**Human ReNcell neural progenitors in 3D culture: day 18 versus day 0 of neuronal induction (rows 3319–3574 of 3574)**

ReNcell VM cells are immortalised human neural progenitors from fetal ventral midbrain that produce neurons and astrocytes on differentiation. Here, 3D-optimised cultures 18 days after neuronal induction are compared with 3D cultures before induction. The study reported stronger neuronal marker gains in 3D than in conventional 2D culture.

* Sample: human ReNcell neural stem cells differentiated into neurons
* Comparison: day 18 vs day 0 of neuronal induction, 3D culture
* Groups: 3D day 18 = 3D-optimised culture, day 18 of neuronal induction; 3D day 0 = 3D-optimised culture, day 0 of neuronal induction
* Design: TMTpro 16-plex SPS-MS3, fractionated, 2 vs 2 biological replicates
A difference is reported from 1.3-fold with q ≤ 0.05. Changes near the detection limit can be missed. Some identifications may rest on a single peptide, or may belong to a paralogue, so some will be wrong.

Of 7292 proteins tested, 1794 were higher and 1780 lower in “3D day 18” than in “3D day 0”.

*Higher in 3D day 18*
gene_name,protein_name,factor
TMCO1,Calcium load-activated calcium channel,1.4-fold
PACS1,Phosphofurin acidic cluster sorting protein 1,1.4-fold
EHHADH,Peroxisomal bifunctional enzyme,1.4-fold
TAOK1,Serine/threonine-protein kinase TAO1,1.4-fold
PIGU,GPI-anchor transamidase component PIGU,1.4-fold
PPA2,"Inorganic pyrophosphatase 2, mitochondrial",1.4-fold
AGPAT4,1-acyl-sn-glycerol-3-phosphate acyltransferase delta,1.4-fold
TRA2A,Transformer-2 protein homolog alpha,1.4-fold
SDF2,Stromal cell-derived factor 2,1.4-fold
ACSF3,"Malonate--CoA ligase ACSF3, mitochondrial",1.4-fold
PFN2,Profilin-2,1.4-fold
NOP56,Nucleolar protein 56,1.4-fold
SLC38A7,Sodium-coupled neutral amino acid transporter 7,1.4-fold
ANAPC4,Anaphase-promoting complex subunit 4,1.4-fold
ASPH,Aspartyl/asparaginyl beta-hydroxylase,1.4-fold
SOS2,Son of sevenless homolog 2,1.4-fold
ARL6,ADP-ribosylation factor-like protein 6,1.4-fold
ARHGEF6,Rho guanine nucleotide exchange factor 6,1.4-fold
DOHH,Deoxyhypusine hydroxylase,1.4-fold
KDM5B,Lysine-specific demethylase 5B,1.4-fold
PGM3,Phosphoacetylglucosamine mutase,1.4-fold
ZHX3,Zinc fingers and homeoboxes protein 3,1.4-fold
MTFR1L,Mitochondrial fission regulator 1-like,1.4-fold
GSK3B,Glycogen synthase kinase-3 beta,1.3-fold
DVL2,Segment polarity protein dishevelled homolog DVL-2,1.3-fold
CALR,Calreticulin,1.3-fold
PTPRK,Receptor-type tyrosine-protein phosphatase kappa,1.3-fold
COMMD5,COMM domain-containing protein 5,1.3-fold
NIN,Ninein,1.3-fold
AIFM2,Ferroptosis suppressor protein 1,1.3-fold
CS,"Citrate synthase, mitochondrial",1.3-fold
MLYCD,"Malonyl-CoA decarboxylase, mitochondrial",1.3-fold
PLXNB2,Plexin-B2,1.3-fold
KIF13B,Kinesin-like protein KIF13B,1.3-fold
HSPD1,"60 kDa heat shock protein, mitochondrial",1.3-fold
CHST3,Carbohydrate sulfotransferase 3,1.3-fold
ASNSD1,Asparagine synthetase domain-containing protein 1,1.3-fold
SRI,Sorcin,1.3-fold
HTATSF1,17S U2 SnRNP complex component HTATSF1,1.3-fold
NT5C2,Cytosolic purine 5'-nucleotidase,1.3-fold
COX18,"Cytochrome c oxidase assembly protein COX18, mitochondrial",1.3-fold
PRKDC,DNA-dependent protein kinase catalytic subunit,1.3-fold
P3H2,Prolyl 3-hydroxylase 2,1.3-fold
MAST3,Microtubule-associated serine/threonine-protein kinase 3,1.3-fold
VMA21,Vacuolar ATPase assembly integral membrane protein VMA21,1.3-fold
SNX21,Sorting nexin-21,1.3-fold
MGST2,Microsomal glutathione S-transferase 2,1.3-fold
C6orf89,Bombesin receptor-activated protein C6orf89,1.3-fold
PSMD3,26S proteasome non-ATPase regulatory subunit 3,1.3-fold
RPN2,Dolichyl-diphosphooligosaccharide--protein glycosyltransferase subunit 2,1.3-fold
AGL,Glycogen debranching enzyme,1.3-fold
DOCK6,Dedicator of cytokinesis protein 6,1.3-fold
CSNK2A2,Casein kinase II subunit alpha',1.3-fold
ZNG1B,Zinc-regulated GTPase metalloprotein activator 1B,1.3-fold
AUH,"Methylglutaconyl-CoA hydratase, mitochondrial",1.3-fold
IFT122,Intraflagellar transport protein 122 homolog,1.3-fold
TMEM161B,Transmembrane protein 161B,1.3-fold
MT-ND5,NADH-ubiquinone oxidoreductase chain 5,1.3-fold
KIF26B,Kinesin-like protein KIF26B,1.3-fold
PHAF1,Phagosome assembly factor 1,1.3-fold
NF2,Merlin,1.3-fold
PIK3CB,"Phosphatidylinositol 4,5-bisphosphate 3-kinase catalytic subunit beta isoform",1.3-fold
ACBD6,Acyl-CoA-binding domain-containing protein 6,1.3-fold
AGPS,"Alkyldihydroxyacetonephosphate synthase, peroxisomal",1.3-fold
ERAP1,Endoplasmic reticulum aminopeptidase 1,1.3-fold
PSMD13,26S proteasome non-ATPase regulatory subunit 13,1.3-fold
RAF1,RAF proto-oncogene serine/threonine-protein kinase,1.3-fold
MAP2K2,Dual specificity mitogen-activated protein kinase kinase 2,1.3-fold
IDH1,Isocitrate dehydrogenase [NADP] cytoplasmic,1.3-fold
RBM12B,RNA-binding protein 12B,1.3-fold
MORC3,MORC family CW-type zinc finger protein 3,1.3-fold
TXNDC15,Thioredoxin domain-containing protein 15,1.3-fold
CRB2,Protein crumbs homolog 2,1.3-fold
TRAPPC9,Trafficking protein particle complex subunit 9,1.3-fold
LRRC49,Leucine-rich repeat-containing protein 49,1.3-fold
WDFY2,WD repeat and FYVE domain-containing protein 2,1.3-fold
TNIK,TRAF2 and NCK-interacting protein kinase,1.3-fold
PRPF39,Pre-mRNA-processing factor 39,1.3-fold
STOM,Stomatin,1.3-fold
ECH1,"Delta(3,5)-Delta(2,4)-dienoyl-CoA isomerase, mitochondrial",1.3-fold
SLC39A6,Zinc transporter ZIP6,1.3-fold
HRAS,GTPase HRas,1.3-fold
DHODH,"Dihydroorotate dehydrogenase (quinone), mitochondrial",1.3-fold
KLHL9,Kelch-like protein 9,1.3-fold
TAOK2,Serine/threonine-protein kinase TAO2,1.3-fold
TRRAP,Transformation/transcription domain-associated protein,1.3-fold
BPNT2,"Golgi-resident adenosine 3',5'-bisphosphate 3'-phosphatase",1.3-fold
UQCRQ,Cytochrome b-c1 complex subunit 8,1.3-fold
PUM2,Pumilio homolog 2,1.3-fold
CPNE3,Copine-3,1.3-fold
PANK2,"Pantothenate kinase 2, mitochondrial",1.3-fold
GOLGA7,Golgin subfamily A member 7,1.3-fold
TRMT2A,tRNA (uracil-5-)-methyltransferase homolog A,1.3-fold
KIF3A,Kinesin-like protein KIF3A,1.3-fold
TM9SF3,Transmembrane 9 superfamily member 3,1.3-fold
MAPK11,Mitogen-activated protein kinase 11,1.3-fold
CCNYL1,Cyclin-Y-like protein 1,1.3-fold
HSPA13,Heat shock 70 kDa protein 13,1.3-fold
STK25,Serine/threonine-protein kinase 25,1.3-fold
SNX7,Sorting nexin-7,1.3-fold
ANKMY2,Ankyrin repeat and MYND domain-containing protein 2,1.3-fold
SNX24,Sorting nexin-24,1.3-fold
FER,Tyrosine-protein kinase Fer,1.3-fold
NUDT16,U8 snoRNA-decapping enzyme,1.3-fold
NOL9,Polynucleotide 5'-hydroxyl-kinase NOL9,1.3-fold
BCR,Breakpoint cluster region protein,1.3-fold
MAP1A,Microtubule-associated protein 1A,1.3-fold
RAB3D,Ras-related protein Rab-3D,1.3-fold
TMTC3,Protein O-mannosyl-transferase TMTC3,1.3-fold
SLC25A13,"Electrogenic aspartate/glutamate antiporter SLC25A13, mitochondrial",1.3-fold
TIMM29,Mitochondrial import inner membrane translocase subunit Tim29,1.3-fold
RAB3GAP1,Rab3 GTPase-activating protein catalytic subunit,1.3-fold
PSMC6,26S proteasome regulatory subunit 10B,1.3-fold
SEC11A,Signal peptidase complex catalytic subunit SEC11A,1.3-fold
CGNL1,Cingulin-like protein 1,1.3-fold
EFCAB14,EF-hand calcium-binding domain-containing protein 14,1.3-fold
SPTBN2,"Spectrin beta chain, non-erythrocytic 2",1.3-fold
MACROD1,ADP-ribose glycohydrolase MACROD1,1.3-fold
DNM2,Dynamin-2,1.3-fold
WDTC1,WD and tetratricopeptide repeats protein 1,1.3-fold
RHBDD2,Rhomboid domain-containing protein 2,1.3-fold
GTF2H4,General transcription factor IIH subunit 4,1.3-fold
CRYAB,Alpha-crystallin B chain,1.3-fold
ARFRP1,ADP-ribosylation factor-related protein 1,1.3-fold
RELB,Transcription factor RelB,1.3-fold
PI4KA,Phosphatidylinositol 4-kinase alpha,1.3-fold
ZBTB40,Zinc finger and BTB domain-containing protein 40,1.3-fold
RNPEPL1,Aminopeptidase RNPEPL1,1.3-fold
LRRC57,Leucine-rich repeat-containing protein 57,1.3-fold
EPB41L4B,Band 4.1-like protein 4B,1.3-fold
OGA,Protein O-GlcNAcase,1.3-fold
ATP6AP1,V-type proton ATPase subunit S1,1.3-fold
NCLN,BOS complex subunit NCLN,1.3-fold
SUGP2,SURP and G-patch domain-containing protein 2,1.3-fold
MARS1,"Methionine--tRNA ligase, cytoplasmic",1.3-fold

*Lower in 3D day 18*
gene,name,factor
ZNF318,Zinc finger protein 318,1.4-fold
CCAR2,Cell cycle and apoptosis regulator protein 2,1.3-fold
SNX9,Sorting nexin-9,1.3-fold
HTATIP2,Protein HTATIP2,1.3-fold
DDX39A,ATP-dependent RNA helicase DDX39A,1.3-fold
CCT7,T-complex protein 1 subunit eta,1.3-fold
MTIF3,"Translation initiation factor IF-3, mitochondrial",1.3-fold
BAIAP2,BAR/IMD domain-containing adapter protein 2,1.3-fold
ROCK2,Rho-associated protein kinase 2,1.3-fold
CHL1,Neural cell adhesion molecule L1-like protein,1.3-fold
ELAVL1,ELAV-like protein 1,1.3-fold
GRB2,Growth factor receptor-bound protein 2,1.3-fold
CALCOCO2,Calcium-binding and coiled-coil domain-containing protein 2,1.3-fold
FASTKD5,"FAST kinase domain-containing protein 5, mitochondrial",1.3-fold
GAR1,H/ACA ribonucleoprotein complex subunit 1,1.3-fold
NUP35,Nucleoporin NUP35,1.3-fold
MRPL36,Large ribosomal subunit protein bL36m,1.3-fold
GLUL,Glutamine synthetase,1.3-fold
PRDX6,Peroxiredoxin-6,1.3-fold
COL11A1,Collagen alpha-1(XI) chain,1.3-fold
CPPED1,Serine/threonine-protein phosphatase CPPED1,1.3-fold
L3HYPDH,Trans-3-hydroxy-L-proline dehydratase,1.3-fold
SH3BP1,SH3 domain-binding protein 1,1.3-fold
RPE,Ribulose-phosphate 3-epimerase,1.3-fold
CSE1L,Exportin-2,1.3-fold
DIAPH2,Protein diaphanous homolog 2,1.3-fold
GABARAP,Gamma-aminobutyric acid receptor-associated protein,1.3-fold
HSP90AB1,Heat shock protein HSP 90-beta,1.3-fold
LIMS1,LIM and senescent cell antigen-like-containing domain protein 1,1.3-fold
YEATS4,YEATS domain-containing protein 4,1.3-fold
PHF2,Lysine-specific demethylase PHF2,1.3-fold
NOL3,Nucleolar protein 3,1.3-fold
ARIH1,E3 ubiquitin-protein ligase ARIH1,1.3-fold
DDB1,DNA damage-binding protein 1,1.3-fold
MRM1,"rRNA methyltransferase 1, mitochondrial",1.3-fold
MAP7D1,MAP7 domain-containing protein 1,1.3-fold
BUD31,Protein BUD31 homolog,1.3-fold
SLTM,SAFB-like transcription modulator,1.3-fold
CORO1A,Coronin-1A,1.3-fold
FHOD1,FH1/FH2 domain-containing protein 1,1.3-fold
DHCR24,Delta(24)-sterol reductase,1.3-fold
FAM76B,Protein FAM76B,1.3-fold
OTULIN,Ubiquitin thioesterase otulin,1.3-fold
NSL1,Kinetochore-associated protein NSL1 homolog,1.3-fold
SMU1,WD40 repeat-containing protein SMU1,1.3-fold
ERC1,ELKS/Rab6-interacting/CAST family member 1,1.3-fold
TP53BP1,TP53-binding protein 1,1.3-fold
ATXN10,Ataxin-10,1.3-fold
DUS3L,tRNA-dihydrouridine(47) synthase [NAD(P)(+)]-like,1.3-fold
UTP15,U3 small nucleolar RNA-associated protein 15 homolog,1.3-fold
MORC2,ATPase MORC2,1.3-fold
SLC27A4,Long-chain fatty acid transport protein 4,1.3-fold
MRC2,C-type mannose receptor 2,1.3-fold
ZNF629,Zinc finger protein 629,1.3-fold
ASH2L,Set1/Ash2 histone methyltransferase complex subunit ASH2,1.3-fold
H3C1,Histone H3.1,1.3-fold
CLTB,Clathrin light chain B,1.3-fold
SHTN1,Shootin-1,1.3-fold
RABGGTB,Geranylgeranyl transferase type-2 subunit beta,1.3-fold
SGTA,Small glutamine-rich tetratricopeptide repeat-containing protein alpha,1.3-fold
DGCR8,Microprocessor complex subunit DGCR8,1.3-fold
PREP,Prolyl endopeptidase,1.3-fold
PHF14,PHD finger protein 14,1.3-fold
SAP18,Histone deacetylase complex subunit SAP18,1.3-fold
PPAN,Suppressor of SWI4 1 homolog,1.3-fold
CLUH,Clustered mitochondria protein homolog,1.3-fold
MRPL28,Large ribosomal subunit protein bL28m,1.3-fold
CAPN7,Calpain-7,1.3-fold
MRRF,"Ribosome-recycling factor, mitochondrial",1.3-fold
LSM14B,Protein LSM14 homolog B,1.3-fold
RFC4,Replication factor C subunit 4,1.3-fold
NUDCD1,NudC domain-containing protein 1,1.3-fold
ATP6V1F,V-type proton ATPase subunit F,1.3-fold
GPATCH8,G patch domain-containing protein 8,1.3-fold
SNAPIN,SNARE-associated protein Snapin,1.3-fold
FRG1,Protein FRG1,1.3-fold
MRPS27,Small ribosomal subunit protein mS27,1.3-fold
DNAJC2,DnaJ homolog subfamily C member 2,1.3-fold
INTS7,Integrator complex subunit 7,1.3-fold
STK24,Serine/threonine-protein kinase 24,1.3-fold
RSBN1L,Lysine-specific demethylase RSBN1L,1.3-fold
BCAT2,"Branched-chain-amino-acid aminotransferase, mitochondrial",1.3-fold
MRPL37,Large ribosomal subunit protein mL37,1.3-fold
PTCD3,Small ribosomal subunit protein mS39,1.3-fold
ZNF618,Zinc finger protein 618,1.3-fold
SMARCA4,SWI/SNF-related matrix-associated actin-dependent regulator of chromatin subfamily A member 4,1.3-fold
BPTF,Nucleosome-remodeling factor subunit BPTF,1.3-fold
METAP1,Methionine aminopeptidase 1,1.3-fold
NCBP2,Nuclear cap-binding protein subunit 2,1.3-fold
DDX39B,Spliceosome RNA helicase DDX39B,1.3-fold
DDX23,Probable ATP-dependent RNA helicase DDX23,1.3-fold
ZGPAT,Zinc finger CCCH-type with G patch domain-containing protein,1.3-fold
MED8,Mediator of RNA polymerase II transcription subunit 8,1.3-fold
BLOC1S5,Biogenesis of lysosome-related organelles complex 1 subunit 5,1.3-fold
HNRNPF,Heterogeneous nuclear ribonucleoprotein F,1.3-fold
POLR2A,DNA-directed RNA polymerase II subunit RPB1,1.3-fold
MTA1,Metastasis-associated protein MTA1,1.3-fold
PRPF18,Pre-mRNA-splicing factor 18,1.3-fold
NDUFAF4,NADH dehydrogenase [ubiquinone] 1 alpha subcomplex assembly factor 4,1.3-fold
RIPK2,Receptor-interacting serine/threonine-protein kinase 2,1.3-fold
MRPS18A,Large ribosomal subunit protein mL66,1.3-fold
LRRC59,Leucine-rich repeat-containing protein 59,1.3-fold
RFX1,MHC class II regulatory factor RFX1,1.3-fold
MRPS23,Small ribosomal subunit protein mS23,1.3-fold
SND1,Staphylococcal nuclease domain-containing protein 1,1.3-fold
ISCA1,"Iron-sulfur cluster assembly 1 homolog, mitochondrial",1.3-fold
CLIP1,CAP-Gly domain-containing linker protein 1,1.3-fold
MSTO1,Protein misato homolog 1,1.3-fold
MOV10,Helicase MOV-10,1.3-fold
SPEN,Msx2-interacting protein,1.3-fold
AFTPH,Aftiphilin,1.3-fold
QTRT1,Queuine tRNA-ribosyltransferase catalytic subunit 1,1.3-fold
MSH6,DNA mismatch repair protein Msh6,1.3-fold
NUP214,Nuclear pore complex protein Nup214,1.3-fold
METTL3,N(6)-adenosine-methyltransferase catalytic subunit METTL3,1.3-fold
PUS1,Pseudouridylate synthase 1 homolog,1.3-fold
HNRNPA1,Heterogeneous nuclear ribonucleoprotein A1,1.3-fold
DIMT1,Dimethyladenosine transferase,1.3-fold
NT5DC3,5'-nucleotidase domain-containing protein 3,1.3-fold
ANKLE2,Ankyrin repeat and LEM domain-containing protein 2,1.3-fold
RNPC3,RNA-binding region-containing protein 3,1.3-fold